# laminin subunit alpha-5 isoform X2 (XP_020933877.1) in Sus scrofa

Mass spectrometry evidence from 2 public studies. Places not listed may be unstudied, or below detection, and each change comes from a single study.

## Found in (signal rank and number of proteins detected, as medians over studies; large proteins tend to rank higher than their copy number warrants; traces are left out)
- heart	#650 of 1300 (2 studies, 480 to 810)
- skeletal muscle	#820 of 2100 (1 study)
- skeletal muscle (thigh)	#1100 of 1700 (1 study)